== T-complex protein 1 subunit alpha (TCP1), Bos taurus ==

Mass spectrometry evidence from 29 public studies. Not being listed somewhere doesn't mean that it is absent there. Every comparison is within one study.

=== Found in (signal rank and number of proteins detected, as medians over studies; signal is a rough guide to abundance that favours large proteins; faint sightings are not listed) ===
MDBK cells (Bos taurus with Caprine alphaherpesvirus 1) — no. 100 of 3100 (1 study)
MDBK cells — no. 110 of 3100 (1 study)
arcuate nucleus — no. 130 of 4300 (1 study)
8-12 cell embryo — no. 86 of 1600 (1 study)
embryo — no. 100 of 1700 (1 study)
blastocyst — no. 130 of 2200 (2 studies, 100 to 150)
rumen epithelium — no. 170 of 3000 (1 study)
anterior pituitary — no. 200 of 3800 (1 study)
peripheral blood lymphocytes — no. 140 of 1900 (1 study)
endometrial epithelial cells — no. 150 of 1700 (1 study)
myoblasts — no. 270 of 4800 (1 study)
4-6 cell embryo — no. 180 of 1600 (1 study)
testis — no. 300 of 4400 (1 study)
granulosa cells — no. 290 of 4100 (1 study)
corpus luteum — no. 200 of 1700 (1 study)
oocytes — no. 140 of 700 (2 studies, 120 to 150)
kidney — no. 390 of 5200 (1 study)
sperm — no. 280 of 1700 (3 studies, 250 to 480)
cerebral cortex — no. 380 of 1200 (1 study)
cumulus cells — no. 530 of 2100 (1 study)
submandibular gland — no. 1000 of 3100 (1 study)
skeletal muscle — no. 600 of 940 (1 study)
milk somatic cells — no. 790 of 1500 (1 study)

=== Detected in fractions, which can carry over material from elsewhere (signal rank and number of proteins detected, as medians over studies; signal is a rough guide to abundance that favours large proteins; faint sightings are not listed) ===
BL20 cells, extracellular vesicles (Bos taurus with Theileria annulata) — no. 51 of 810 (1 study)
lens cortex, insoluble fraction — no. 130 of 1200 (1 study)
seminal plasma, extracellular vesicles — no. 150 of 1800 (1 study)
lens cortex, soluble fraction — no. 200 of 710 (1 study)
oviduct, decellularized extracellular matrix — no. 440 of 2500 (1 study)
uterine fluid, extracellular vesicles — no. 390 of 1600 (2 studies, 290 to 490)
ovarian cortex, decellularized extracellular matrix — no. 420 of 1900 (1 study)
ovarian medulla, decellularized extracellular matrix — no. 510 of 2200 (1 study)

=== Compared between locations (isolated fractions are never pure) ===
Bos taurus decellularized extracellular matrix; endometrium vs oviduct: 1.6× lower (n=10)